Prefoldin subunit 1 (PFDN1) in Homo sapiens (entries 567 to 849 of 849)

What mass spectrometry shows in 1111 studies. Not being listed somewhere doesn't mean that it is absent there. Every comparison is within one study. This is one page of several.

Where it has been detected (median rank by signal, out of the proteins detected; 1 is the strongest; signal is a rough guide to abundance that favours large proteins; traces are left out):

fibroblasts (Homo sapiens with Human betaherpesvirus 5) | no. 2700 of 6900 (1 study)
intestinal epithelial cell monolayers | no. 2400 of 5500 (1 study)
OCI-Ly1 cells | no. 2900 of 7900 (1 study)
LS174T cells | no. 2300 of 4700 (2 studies, 1300 to 3200)
SK-N-BE(2) cells (Homo sapiens with Human alphaherpesvirus 3) | no. 2500 of 5600 (1 study)
lung tumor | no. 2500 of 5700 (4 studies, 2000 to 3200)
femoral artery | no. 2000 of 3600 (1 study)
NCI-H1568 cells | no. 2800 of 7200 (1 study)
colon | no. 2200 of 4600 (4 studies, 1800 to 2600)
cancer-associated fibroblasts | no. 2700 of 6700 (2 studies, 1500 to 3900)
epithelium overlying fibroblastic foci | no. 1700 of 2500 (1 study)
MDA-MB-468 cells | no. 2500 of 5600 (5 studies, 1600 to 3000)
SK-MEL-28 cells | no. 3500 of 11000 (1 study)
peripheral blood leukemia cells | no. 2500 of 5600 (3 studies, 2500 to 2600)
293T cells | no. 2500 of 5400 (2 studies, 1500 to 3400)
endothelial cells | no. 2200 of 4300 (1 study)
SW480 and SW620 cells | no. 2000 of 3700 (1 study)
bronchial epithelial cells (Homo sapiens with Severe acute respiratory syndrome-related coronavirus) | no. 2500 of 5400 (1 study)
placental villi (Homo sapiens with Zika virus) | no. 1900 of 3200 (1 study)
CD3+ T cells | no. 1900 of 3100 (1 study)
Hs 578T cells | no. 2600 of 5800 (1 study)
Huh7 cells (Homo sapiens with Severe acute respiratory syndrome coronavirus 2) | no. 2600 of 5900 (2 studies, 1200 to 4000)
A549 cells (Homo sapiens with Human adenovirus C serotype 5) | no. 2600 of 5600 (1 study)
proximal tubular epithelial cells | no. 2700 of 6400 (1 study)
cardiac microtissue | no. 2000 of 3300 (1 study)
urothelial tumor cells | no. 2100 of 3700 (1 study)
induced hepatocytes | no. 2600 of 5900 (1 study)
breast | no. 2800 of 6600 (2 studies, 2700 to 2900)
CD4+CCR6+ T cells | no. 2400 of 5000 (1 study)
visceral adipose tissue | no. 1700 of 2500 (1 study)
K029A cells | no. 2800 of 6600 (1 study)
RC-K8 cells | no. 3100 of 7800 (1 study)
peripheral blood AML blasts | no. 2600 of 5500 (1 study)
BT-549 cells | no. 2700 of 5900 (4 studies, 1400 to 3100)
iPSC-derived microglia | no. 2800 of 6700 (2 studies, 1700 to 4000)
SK-MEL-239 cells | no. 2400 of 4700 (1 study)
HFFF-TERT fibroblasts (Homo sapiens with Human betaherpesvirus 5) | no. 2900 of 7000 (2 studies, 2800 to 3000)
amniotic fluid cells | no. 1800 of 2700 (1 study)
cerebellum | no. 2100 of 3500 (4 studies, 1200 to 2200)
kidney tubulointerstitium | no. 2900 of 6800 (1 study)
KYSE-270 cells | no. 3200 of 8300 (1 study)
MRC-5 cells (Homo sapiens with Simian adenovirus Y25 with Severe acute respiratory syndrome coronavirus 2) | no. 2700 of 5900 (1 study)
bronchial epithelial cells (Homo sapiens with Severe acute respiratory syndrome coronavirus 2) | no. 2600 of 5400 (1 study)
Huh7 cells (Homo sapiens with MERS coronavirus) | no. 2900 of 6900 (1 study)
MKL-1 cells (Homo sapiens with Merkel cell polyomavirus) | no. 2200 of 3900 (1 study)
right atrial appendage | no. 2200 of 3900 (1 study)
aortic smooth muscle cells | no. 2600 of 5300 (1 study)
NLF cells | no. 2200 of 3600 (1 study)
kidney tubular epithelial cells | no. 3500 of 9200 (1 study)
B cells | no. 2500 of 4900 (2 studies, 1800 to 3300)
enteroids | no. 2900 of 6300 (1 study)
urothelial tumoroids | no. 2200 of 3800 (1 study)
liver spheroids | no. 2800 of 5900 (1 study)
blood neutrophils | no. 2300 of 4100 (5 studies, 1100 to 2400)
myocardium | no. 1900 of 2800 (1 study)
hepatocytes | no. 2500 of 4500 (1 study)
placental villi | no. 2100 of 3200 (1 study)
pancreatic tumor epithelium | no. 2100 of 3200 (1 study)
BE(2)-C cells | no. 2800 of 5400 (2 studies, 1400 to 4200)
Ewing sarcoma xenograft tumors (Homo sapiens with Mus musculus) | no. 2800 of 5600 (1 study)
liver metastasis | no. 3200 of 7000 (1 study)
peripheral blood leukocytes | no. 2400 of 4100 (1 study)
ovarian clear cell carcinoma cells | no. 3000 of 6100 (1 study)
UPMM3 cells | no. 2200 of 3200 (1 study)
GSC456 glioblastoma stem cells | no. 3200 of 7000 (1 study)
astrocytes (Homo sapiens with Severe acute respiratory syndrome coronavirus 2) | no. 2900 of 5600 (1 study)
patient-derived tumoroids | no. 3100 of 6600 (1 study)
bronchoalveolar lavage fluid | no. 2600 of 4600 (1 study)
carotid atherosclerotic plaque | no. 2600 of 4400 (1 study)
prostate cancer organoids | no. 3300 of 7100 (1 study)
LGG275 astrocytoma cells | no. 2900 of 5300 (1 study)
paraganglioma | no. 2300 of 3500 (1 study)
451Lu cells | no. 2500 of 4000 (1 study)
KM12C cells | no. 3200 of 6800 (1 study)
Huh7 cells (Homo sapiens with SARS coronavirus) | no. 3200 of 6500 (1 study)
ileum | no. 2400 of 3500 (1 study)
OE33 cells | no. 2900 of 5500 (1 study)
293T cells (Homo sapiens with Severe acute respiratory syndrome coronavirus 2) | no. 3500 of 7600 (1 study)
cultured cancer cells | no. 3700 of 8300 (1 study)
kidney | no. 2700 of 4500 (3 studies, 1700 to 2900)
brainstem | no. 2600 of 4000 (1 study)
metastatic pancreatic ductal adenocarcinoma tumor | no. 3500 of 7000 (1 study)
NBL-S cells | no. 2600 of 3900 (1 study)
tonsil | no. 3100 of 5000 (1 study)
CD4+ CAR-T cells | no. 3100 of 5100 (1 study)
bile duct | no. 3000 of 4600 (1 study)
naive pluripotent stem cells | no. 2900 of 4300 (1 study)
LM2 cells | no. 3800 of 7400 (1 study)
CD34+ bone marrow cells | no. 2800 of 4100 (1 study)
MEL202 R625G-DEG cells | no. 3900 of 7900 (1 study)
nasal mucosa | no. 2800 of 4000 (1 study)
RH36 cells | no. 2900 of 4300 (1 study)
Burkitt lymphoma tumor | no. 3100 of 4900 (1 study)
jejunal mucosa | no. 3600 of 6400 (1 study)
jejunal enterocytes | no. 3600 of 6200 (1 study)
HFFF-TERT fibroblasts (Homo sapiens with human cytomegalovirus) | no. 3900 of 7300 (1 study)
N/TERT-1 keratinocytes | no. 3900 of 6900 (1 study)
SK-MEL-147 cells | no. 4300 of 8000 (1 study)
PEO1 cells | no. 3800 of 6300 (1 study)
AML blasts | no. 3700 of 5800 (2 studies, 3300 to 4000)
pancreatic stroma | no. 3500 of 5300 (1 study)
trophectoderm-like cells | no. 4500 of 8600 (1 study)
cultured breast cell line | no. 4000 of 6900 (1 study)
JJN-3 cells | no. 4500 of 8400 (1 study)
retinal pigment epithelium | no. 4100 of 7100 (1 study)
TIG-3 cells | no. 4000 of 6700 (1 study)
astrocytes (Homo sapiens with Human immunodeficiency virus 1 with Severe acute respiratory syndrome coronavirus 2) | no. 3800 of 5600 (1 study)
skin tumor | no. 4100 of 6500 (1 study)
Ishikawa cells | no. 4200 of 6800 (1 study)
BLM cells | no. 4600 of 7700 (1 study)
OV231 cells | no. 4600 of 7200 (1 study)
NCI-H1975 cells | no. 5000 of 7900 (1 study)
NCI-H929 cells | no. 5400 of 8500 (1 study)
D283 Med cells | no. 6600 of 9600 (1 study)

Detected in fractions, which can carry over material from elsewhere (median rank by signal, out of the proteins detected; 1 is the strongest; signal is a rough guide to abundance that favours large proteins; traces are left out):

iPSC-derived motor neurons, synaptosomes | no. 140 of 3300 (1 study)
MCF7 cells, cytosol | no. 170 of 810 (1 study)
MDA-MB-231 cells, cytosol | no. 410 of 4200 (1 study)
endothelial cell-pericyte junctions, cell-cell junctions | no. 160 of 630 (1 study)
MDA-MB-231 cells, membranes | no. 430 of 4300 (1 study)
iPSC-derived astrocytes, culture medium | no. 420 of 3100 (1 study)
neuroblastoma tumoroids, culture medium | no. 300 of 1200 (1 study)
BLaER1 cells, chromatin | no. 610 of 4800 (1 study)
foreskin fibroblasts, cytoplasm | no. 700 of 5900 (1 study)
LS1034 cells, culture medium | no. 730 of 5700 (1 study)
IMR-90 cells, soluble fraction | no. 820 of 7100 (1 study)
apoptotic bodies, extracellular vesicles | no. 460 of 2200 (1 study)
hippocampus, lysis buffer extract | no. 680 of 4300 (1 study)
HEK293 cells, cytosol | no. 660 of 3500 (1 study)
Jurkat cells, extracellular vesicles | no. 760 of 4600 (1 study)
U937 cells, culture medium | no. 540 of 2100 (1 study)
HEK293 cells, culture medium | no. 600 of 2500 (1 study)
MIA PaCa-2 cells, soluble fraction | no. 550 of 2000 (1 study)
retina, lysis buffer extract | no. 860 of 4400 (1 study)
BxPC-3 cells, culture medium | no. 710 of 2600 (1 study)
lung cancer cell lines, culture medium | no. 950 of 4100 (1 study)
iPSC-derived astrocytes, extracellular vesicles (Homo sapiens with JC polyomavirus) | no. 900 of 3600 (1 study)
MDA-MB-231 cells, culture medium | no. 820 of 3000 (1 study)
colorectal cancer cell lines, culture medium | no. 980 of 4100 (1 study)
iPSC-derived astrocytes, extracellular vesicles | no. 950 of 3600 (1 study)
colorectal cancer organoids, culture medium | no. 990 of 3700 (1 study)
A549 cells, early endosomes (Homo sapiens with Influenza A virus) | no. 1400 of 7400 (1 study)
hippocampus, RIPA buffer extract | no. 1100 of 4200 (1 study)
A549 cells, late endosomes (Homo sapiens with Influenza A virus) | no. 1400 of 7200 (1 study)
HEK293 cells, soluble fraction | no. 1100 of 4300 (1 study)
neuroblastoma xenograft, plasma membrane | no. 1100 of 4300 (1 study)
pancreatic cancer cell lines, culture medium | no. 1100 of 4100 (1 study)
spinal cord, synaptoneurosomes | no. 1300 of 5500 (1 study)
retina, RIPA buffer extract | no. 1200 of 4600 (1 study)
SW480 cells, culture medium | no. 1300 of 5100 (1 study)
fibroblasts, cytosol | no. 1500 of 6100 (1 study)
engineered vascular tissue, soluble extract | no. 1700 of 8100 (1 study)
cancer-associated fibroblasts, culture medium | no. 1200 of 4100 (1 study)
fibroblasts, cytosol (Homo sapiens with Murine respirovirus) | no. 1500 of 5900 (1 study)
NB-EBC1 cells, plasma membrane | no. 1400 of 5000 (1 study)

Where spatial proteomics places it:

cytosol | U2OS cells, Flp-In 293 cells, HEK293 cells, SGBS adipocytes, SGBS preadipocytes, THP-1 cells, iNeurons, A549 cells

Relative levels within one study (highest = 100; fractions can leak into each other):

haematopoietic and lymphoid cancer cell lines 100, thyroid cancer cells 79, autonomic ganglia cancer cell lines 76, kidney cancer cell lines 69, down to upper aerodigestive tract cancer cell lines 43
neural progenitor cells 100, cortical neurons 97, induced pluripotent stem cells 23
hepatic stellate cells 100, liver sinusoidal endothelial cells 76, Kupffer cells 38, hepatocytes 13
HT-29 cells 100, RKO cells 52, induced pluripotent stem cells 50
Mono-Mac-6 cells 100, MM6 cells 88, PL-21 cells 88, SIG-M5 cells 86, down to KG-1 cells 40
TT cells 100, COR-L24 cells 90, SU.86.86 cells 49, KYSE-270 cells 32
adipocytes 100, white adipose tissue 82, stromal vascular fraction 49
HLE cells 100, SNU-387 cells 95, SNU-182 cells 57, PH5CH hepatocytes 53, down to PLC/PRF/5 cells 10
SW1990 cells 100, MIA PaCa-2 cells 70, PANC-1 cells 60, Panc 10.05 cells 59, down to HPAC cells 16
HLE cells 100, SNU-387 cells 93, SNU-182 cells 57, PH5CH-LTm cells 53, down to PLC/PRF/5 cells 10
PANC-1 cells 100, PANC-1 and stellate cell co-culture 84, pancreatic stellate cells 32
ES-2 cells 100, JHOC-5 cells 96, SK-OV-3 cells 90, OVSAHO cells 80, down to IGROV1 cells 39
reticulocytes 100, bone marrow reticulocytes 68, red blood cells 40
fractions of neural stem cells: cytosol 100, whole 62, nucleus 24
fractions of HEK293T cells: REEP5-positive ER membrane vesicles 100, microsomes 61, whole 42
fractions of MDA-MB-231 cells: motile vesicles 100, large extracellular vesicles 100, blebbisomes 74, small extracellular vesicles 35

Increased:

human A375 melanoma cells; vemurafenib (24 h) vs untreated: 1.5× (n=3)
human A673 Ewing sarcoma cells; 3D culture vs 2D adherent culture, control shGFP cells: 1.6× (n=3)
human cerebral organoids derived from stem cells; day 43 vs day 0 of differentiation: 1.7× (n=4)
human cerebral organoids derived from stem cells; day 70 vs day 0 of differentiation: 1.9× (n=4)
human cerebral organoids derived from stem cells; day 120 vs day 0 of differentiation: 1.8× (n=4)
10-week cortical organoids differentiated from human induced pluripotent stem cells vs human induced pluripotent stem cells (UCLiOO017-A-1 line); cortical organoids (IDMA medium) vs undifferentiated iPSCs: 1.7× (n=3)
human HCT116 colorectal cancer cells; CSC-enriched spheroids in serum-free 3D culture vs adherent parental cells in serum-containing medium: 1.6× (n=3)
human HEK293 cells; formalin fixation vs fresh-frozen, 120 min heat incubation: 3.5× (n=4)
human HEK293T cells; CerS6-Flag transfection vs empty vector: 1.7× (n=4)
immature hepatocytes (day 16 of differentiation) derived from human embryonic stem cells; HNF4A DNA-binding domain deletion vs wild type, at day 16: 2.1× (n=4)
H9 human embryonic stem cells differentiating into induced neurons by NGN2 induction; day 4 vs day 0 of neuronal differentiation: 1.3× (n=2)
H9 human embryonic stem cells differentiating into induced neurons by NGN2 induction; day 6 vs day 0 of neuronal differentiation: 1.8× (n=2)
H9 human embryonic stem cells differentiating into induced neurons by NGN2 induction; day 12 vs day 0 of neuronal differentiation: 1.5× (n=2)
infrarenal abdominal aorta tissue from human adults; aneurysm tissue without thrombus vs control aorta: 1.6× (n=5)
human induced pluripotent stem cells differentiated into keratinocytes in culture; day 17 of differentiation vs day 0: 1.7× (n=5)
human KOLF2.1J iPSCs differentiated into neurons in culture; day 10 of neuronal differentiation vs undifferentiated iPSCs: 2.3× (n=5)
human KOLF2.1J iPSCs differentiated into neurons in culture; day 14 of neuronal differentiation vs undifferentiated iPSCs: 2.4× (n=5)
human KOLF2.1J iPSCs differentiated into neurons in culture; day 21 of neuronal differentiation vs undifferentiated iPSCs: 2× (n=5)
human KOLF2.1J iPSCs differentiated into neurons in culture; day 28 of neuronal differentiation vs undifferentiated iPSCs: 2× (n=5)
lysosomes isolated by Lyso-IP from human K562 CRISPRi cells (total lysosomal extract); ATP6V1E1 knockdown vs non-targeting control: 1.7× (n=3)
human MCF7 breast cancer cells; tamoxifen-resistant (TAMR) vs parental, both serum-starved and unstimulated: 1.5× (n=3)
WHO grade I meningioma tumour tissue from patients; formalin-fixed paraffin-embedded vs fresh frozen preservation: 4.4× (n=8)
human MO3.13 oligodendroglial cell line; PMA (96 h) vs untreated: 2× (n=3)
primary human myotubes differentiated in culture from skeletal muscle myoblasts in serum-free medium; IGF1 supplementation vs none, day 5 of differentiation: 6.6× (n=4)
primary human myotubes differentiated in culture from skeletal muscle myoblasts in serum-free medium; IGF1 supplementation vs none, day 7 of differentiation: 2.2× (n=4)
primary human myotubes differentiated in culture from skeletal muscle myoblasts in serum-free medium; IGF1 supplementation vs none, day 9 of differentiation: 2.9× (n=4)
primary human myotubes differentiated in culture from skeletal muscle myoblasts in serum-free medium; IGF1 supplementation vs none, day 10 of differentiation: 4× (n=4)
primary human myotubes differentiated in culture from skeletal muscle myoblasts in serum-free medium; day 10 vs day 1 of differentiation, with IGF1: 1.6× (n=4)
neural progenitor cells differentiated from human induced pluripotent stem cells vs human induced pluripotent stem cells; neural progenitor cells vs pluripotent stem cells: 4.3× (n=6)
3D neural stem cell spheroids derived from human SBAD2 iPSCs by neural induction vs human SBAD2 induced pluripotent stem cells; day 21 neural stem cells vs day 0 iPSCs: 1.6× (n=5)
in vitro differentiated human SGBS adipocytes; 10 µM TBBPS vs DMSO (8 days): 1.6× (n=4)

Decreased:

human 22Rv1 prostate cancer cells vs human RWPE-1 benign prostate epithelial cells; 22Rv1 prostate cancer cells vs benign RWPE-1 cells, both in MEM: 1.6× (n=3)
migrasomes purified from human 786-O renal carcinoma cells; ITM2B knockdown vs control: 1.5× (n=3)
primary human brain astrocytes cultured from healthy cortical tissue; HIV-1 and SARS-CoV-2 co-infection vs mock: 1.6× (n=3)
human bone marrow-derived mesenchymal stromal cells expanded in culture; adipogenic differentiation (14 days) vs undifferentiated: 2.7× (n=5)
cultured human cells; STM METTL3 inhibitor vs DMSO: 1.3× (n=4)
adipocytes differentiated in culture from stromal vascular fraction cells of human subcutaneous adipose tissue; rosiglitazone vs solvent control: 1.5× (n=7)
embryoid bodies differentiated from human HS980 embryonic stem cells vs human HS980 embryonic stem cells; embryoid body differentiation vs undifferentiated stem cells: 1.4× (n=3)
culture medium of human HaCaT keratinocytes; V8 protease (24 h) vs vehicle control: 5.4× (n=5)
human HEK293 Flp-In T-REx cells; ATP5MG-tFT expression vs no fusion protein: 1.6× (n=4)
human HEK293T cells; NDUFAF4 knockout vs wild type: 1.8× (n=3)
human HEK293T cells; MG132 vs DMSO in cysteine-free medium: 1.6× (n=4)
human HepG2 cells; simvastatin (25 µM, 48 h) vs vehicle control: 2.7× (n=3, technical repeats)
human HFFF-TERT fibroblasts; MG132 (from 2 h after infection) vs no MG132, in vaccinia virus infection at 12 h: 1.3× (n=3)
human HMC3 microglial cells; narciclasine (24 h) vs DMSO: 2.1× (n=3)
human HMC3 microglial cells; Torin2 (24 h) vs DMSO: 1.7× (n=3)
NP-40-soluble fraction of human IMR90 lung fibroblasts; replicative senescent vs proliferative: 1.6× (n=4)
day-12 induced neurons derived from human H9 embryonic stem cells; ATG12 knockout vs wild type: 2.1× (n=3)
human Ff-I01 iPSCs differentiated into hepatocyte-like cells in 2D culture; day 11 of differentiation vs day 0 iPSCs: 1.5× (n=3)
human Ff-I01 iPSCs differentiated into hepatocyte-like cells in 2D culture; day 13 of differentiation vs day 0 iPSCs: 1.8× (n=3)
human Ff-I01 iPSCs differentiated into hepatocyte-like cells in 2D culture; day 17 of differentiation vs day 0 iPSCs: 5.2× (n=2)
human Ff-I01 iPSCs differentiated into hepatocyte-like cells in 2D culture; day 21 of differentiation vs day 0 iPSCs: 2.8× (n=3)
human KM-12 colorectal cancer cells; 100 nM CG-428 (2 h) vs DMSO: 2× (n=3)
immortalized human KM155C25 skeletal muscle satellite cells; differentiation day 3 (72 h) vs proliferating myoblasts (day -1): 1.3× (n=3)
human LM3 hepatocellular carcinoma cells; MALAT1 knockdown vs negative control: 2.2× (n=3)
human LNCaP prostate cancer cells vs human RWPE-1 benign prostate epithelial cells; LNCaP prostate cancer cells vs benign RWPE-1 cells, both in MEM: 1.6× (n=3)
human LX2 hepatic stellate cells; 25% cell-free amniotic fluid vs serum-free medium alone: 1.5× (n=3)
human MCF-7 breast cancer cells FACS-sorted from 3D spheroids; co-culture with neural progenitor cells vs spheroids alone: 2.7× (n=4)
human PaTu-8902 pancreatic cancer cells; 500 nM brequinar (7 days) vs DMSO: 1.7× (n=3)
human erythrocytes isolated from peripheral blood vs human circulating reticulocytes isolated from peripheral blood; erythrocytes vs circulating reticulocytes: 2.5× (n=4)
human ReNcell neural stem cells differentiated into neurons; day 8 vs day 0 of neuronal induction, 2D culture: 1.4× (n=2)
human ReNcell neural stem cells differentiated into neurons; day 18 vs day 0 of neuronal induction, 2D culture: 1.7× (n=2)
human ReNcell neural stem cells differentiated into neurons; day 8 vs day 0 of neuronal induction, 3D culture: 1.7× (n=2)
human ReNcell neural stem cells differentiated into neurons; day 18 vs day 0 of neuronal induction, 3D culture: 2.4× (n=2)
human SH-SY5Y neuroblastoma cells; retinoic acid in 10% FBS for 6 days vs undifferentiated: 1.6× (n=3)
human SKOV3-IP1 ovarian cancer cells; 500 nM decitabine vs untreated: 1.5× (n=3)
culture supernatant of human U937 cells; TNF plus Smac mimetic plus IDN-6556 (7 h) vs untreated: 1.7× (n=4)

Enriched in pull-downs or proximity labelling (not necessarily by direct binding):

anti-FLAG pull-downs from human BT-12 atypical teratoid rhabdoid tumor cells; 3xFLAG-AMBRA1 pull-down vs 3xFLAG alone, both with pevonedistat: 2.3× (n=5)
streptavidin pull-downs of biotinylated proteins from human cells with doxycycline-inducible TurboID fusions; RAF1 catalytic domain-TurboID vs GFP-TurboID, both in full medium: 2.4× (n=3)
streptavidin pull-downs of BioID-labelled proteins from human Flp-In T-REx 293 cells; PIH1D1 BioID vs EGFP BioID, with FBS: 7.3× (n=3)
streptavidin pull-downs of BioID-labelled proteins from human Flp-In T-REx 293 cells; PIH1D1 BioID vs EGFP BioID, starvation: 14× (n=3)
streptavidin pull-downs of BioID-labelled proteins from human Flp-In T-REx 293 cells; UXT BioID vs EGFP BioID, with FBS: 40× (n=3)
streptavidin pull-downs of BioID-labelled proteins from human Flp-In T-REx 293 cells; UXT BioID vs EGFP BioID, starvation: 30× (n=3)
chromatin immunoprecipitates from doxycycline-induced human H9-TCF7L1 embryonic stem cells; anti-FLAG (FLAG-TCF7L1) pull-down vs IgG control: quantified only in FLAG-TCF7L1 (n=3)
anti-FLAG pull-downs from human HAP1 cells; HDAC1-FLAG pull-down vs control pull-down: 18× (n=3)
GFP-Trap pull-downs from chromatin-enriched extracts of human HCT116 cells; CSA-mClover pull-down vs untagged parental cell pull-down: 4.5× (n=6)
GFP-Trap pull-downs from chromatin-enriched extracts of human HCT116 cells; CSA-mClover pull-down vs untagged parental cell pull-down, untreated cells: 2.5× (n=2)
streptavidin pull-downs of biotinylated proteins from human HEK293 DPP9 knockout Flp-In T-REx cells; HA-miniTurboID-DPP9 S730A pull-down vs cells without bait, both with thapsigargin: 6.6× (n=2)
pull-downs from the cytoplasmic fraction of DSP-crosslinked human HEK293-F cells; anti-CCT3 IP vs mock IgG IP, cytoplasmic fraction: 21× (n=4)
pull-downs from the nuclear fraction of DSP-crosslinked human HEK293-F cells; anti-CCT3 IP vs mock IgG IP, nuclear fraction: 6.1× (n=4)
Halo-tag affinity purifications from transiently transfected human 293T cells; Halo-SAP25 del21-40 pull-down vs Halo alone: quantified only in SAP25 del21-40 (n=3)
streptavidin pull-downs from human HEK293T (Flp-In T-REx 293) cells with tetracycline-induced expression of the biotin ligase BirA*, grown with biotin; PSMA4-BirA* pull-down vs BirA* alone: 2.9× (n=4)
streptavidin pull-downs from human HEK293T (Flp-In T-REx 293) cells with tetracycline-induced expression of the biotin ligase BirA*, grown with biotin; PSMC2-BirA* pull-down vs BirA* alone: 7.9× (n=4)
streptavidin pull-downs of APEX2-biotinylated proteins from human HEK293T cells; late endosome/lysosome APEX2 (LAMTOR1) vs cytosolic APEX2 (NES): 3× (n=3)
anti-FLAG pull-downs from human HEK293T cells co-expressing Tri1 residues 1-128-Strep; FLAG-TRAF7 WD40 pull-down vs empty FLAG vector, with Tri1 1-128-Strep co-expressed: 22× (n=3)
anti-HA pull-downs from human HT29 colorectal cancer cells with doxycycline-induced transgene; POU5F1B-HA pull-down vs GFP control: 5× (n=3)
GFP-Trap pull-downs from human RPE1 WDR34 knockout cells stably expressing GFP-tagged proteins; GFP-WDR34 wild type pull-down vs GFP alone: 2.3× (n=2)
anti-FLAG pull-downs from human SW480 colon cancer cells; Flag-Tet2CD pull-down vs empty vector pull-down: quantified only in SW480 Tet2CD (n=3, technical repeats)
anti-FLAG pull-downs from human SW620 colon cancer cells; Flag-Tet2CD pull-down vs empty vector pull-down: quantified only in SW620 Tet2CD (n=3, technical repeats)
anti-GFP pull-downs from human U2OS cells; GFP-VPS4a pull-down vs GFP control pull-down: 5× (n=3)
streptavidin pull-downs of biotin-phenol-labeled proteins from human UW228 medulloblastoma cells expressing FRS2 fusions; FRS2-APEX2 pull-down vs FRS2-mNeonGreen no-APEX control, in serum-free medium: quantified only in APEX2 serum-free (n=3)

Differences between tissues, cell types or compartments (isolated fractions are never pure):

Homo sapiens; embryonal carcinoma cells vs foreskin fibroblasts: 3× higher (n=3)
Homo sapiens; primary adipocytes vs stromal vascular fraction: 2.1× higher (n=7)
Homo sapiens culture medium; CAF secretome vs colorectal cancer cell secretome: 1.3× lower (n=9)
Homo sapiens CD4+ T cells; nucleus vs cytosol, resting cells: 3.8× lower (n=3)
Homo sapiens CD4+ T cells; membrane/organelle fraction vs cytosol, resting cells: 2.9× lower (n=3)
Homo sapiens cultured cells; nucleus vs cytoplasm in mock-infected cells: 8.7× lower (n=4)
Homo sapiens; embryonic stem cells vs foreskin fibroblasts: 2.9× higher (n=3)
laser-capture microdissected formalin-fixed lung tissue from humans; fibroblastic foci vs IPF alveoli: 2.3× higher (n=12)
Homo sapiens; fibroblasts vs iPSCs: 1.3× higher (n=3)
human HEK293T cells expressing cleavable epitope-tagged REEP5; microsomes vs cell lysate: 1.3× higher (n=3)
Homo sapiens; hepatic stellate cells vs hepatocytes: 8.2× higher (n=3)
Homo sapiens; HepG2 cells vs PH5CH hepatocytes: 2.6× lower (n=3)
Homo sapiens; HT-29 cells vs iPSCs: 2× higher (n=3)
Homo sapiens iPSC-derived cortical neurons; neurites vs somata, wild-type ZNF804A: 2× higher (n=5)
Homo sapiens; liver sinusoidal endothelial cells vs hepatocytes: 6× higher (n=3)
extracellular vesicles from human MDA-MB-231 breast cancer cells; MoVes vs small EVs: 2.9× higher (n=3)
human neural stem cells; nucleus vs whole cell input: 2.5× lower (n=4)
human neural stem cells; nucleus vs cytosol: 4.1× lower (n=4)
Homo sapiens; hSYN1::dTomato+ neurons vs SOX2::EGFP+ progenitors at day 40: 1.3× higher (n=3)
Homo sapiens; whole adipose tissue vs stromal vascular fraction: 1.8× higher (n=7)

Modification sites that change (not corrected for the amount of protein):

K83 acetylation (O60925): human HAP1 cells; HDAC3 knockout with catalytically inactive HDAC3 vs wild type: 1.5× lower (n=3)